## Os02g0816800 (Os02g0816800 protein), Oryza sativa

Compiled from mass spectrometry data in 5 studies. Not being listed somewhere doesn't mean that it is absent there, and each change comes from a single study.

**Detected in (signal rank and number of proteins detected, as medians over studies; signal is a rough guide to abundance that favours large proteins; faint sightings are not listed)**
- seed — #610 of 6000 (1 study)
- shoot (Oryza sativa with Rhizoctonia solani) — #530 of 4300 (1 study)
- shoot — #540 of 4300 (1 study)
- leaf — #730 of 7800 (3 studies, 270 to 1200)
- seedling — #880 of 4200 (1 study)

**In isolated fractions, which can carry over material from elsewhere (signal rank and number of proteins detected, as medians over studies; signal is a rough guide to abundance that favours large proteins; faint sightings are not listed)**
- shoot, extracellular vesicles — #250 of 3900 (1 study)
- shoot, extracellular vesicles (Oryza sativa with Rhizoctonia solani) — #260 of 3300 (1 study)

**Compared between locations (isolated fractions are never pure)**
- Oryza sativa; seed vs leaf: 1.7x lower (n=3)